crd1 (Cardiolipin synthase (CMP-forming) / mitochondrial hydrolase fusion protein) in Schizosaccharomyces pombe

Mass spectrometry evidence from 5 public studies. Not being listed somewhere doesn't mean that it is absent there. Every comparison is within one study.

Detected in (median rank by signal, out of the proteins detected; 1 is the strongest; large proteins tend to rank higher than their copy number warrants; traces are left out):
- cultured cells [no. 1100 of 2400 (3 studies, 950 to 1500)]

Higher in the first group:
- fission yeast p41-nmt1:slp1 cells grown in EMM | thiamine (4 h, slp1 repression) vs 0 h | 1.7× (n=4)
- fission yeast p41-nmt1:slp1 cells grown in EMM | thiamine (5 h, slp1 repression) vs 0 h | 2.2× (n=4)
- fission yeast p41-nmt1:slp1 cells grown in EMM | thiamine (6 h, slp1 repression) vs 0 h | 2.3× (n=4)
- Schizosaccharomyces pombe whole-cell lysates | phosphate-free medium for 4 h vs before starvation | 1.5×
- Schizosaccharomyces pombe whole-cell lysates | phosphate-free medium for 8 h vs before starvation | 2.6×
- Schizosaccharomyces pombe whole-cell lysates | phosphate-free medium for 12 h vs before starvation | 3.5×
- Schizosaccharomyces pombe whole-cell lysates | phosphate-free medium for 24 h vs before starvation | 5.4×
- culture medium of Schizosaccharomyces pombe cells grown in defined synthetic medium for 12 h | phosphate starvation for 12 h vs phosphate-replete medium | 4.3× (n=3)